Title: TRIM21, RING-type E3 ubiquitin transferase, Sus scrofa [F1RHN8]

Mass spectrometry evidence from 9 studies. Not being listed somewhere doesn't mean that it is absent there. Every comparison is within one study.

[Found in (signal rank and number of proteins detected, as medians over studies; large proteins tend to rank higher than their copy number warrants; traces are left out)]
  jejunum — #970 of 3500 (1 study)
  lung lower lobe — #1100 of 3200 (1 study)
  endometrium — #1500 of 5100 (1 study)
  lung upper lobe — #1200 of 2900 (1 study)
  ileum — #1900 of 3300 (1 study)
  liver — #2900 of 5600 (1 study)
  left ventricle — #2800 of 5000 (1 study)
  right ventricle — #2900 of 5000 (1 study)
  right atrium — #3200 of 5200 (1 study)
  left atrium — #3300 of 5200 (1 study)
  lung — #3800 of 6100 (1 study)
  anterior pituitary cells — #4100 of 6400 (1 study)
  pancreatic ductal organoids — #5000 of 8300 (1 study)
  pancreas — #4800 of 6900 (1 study)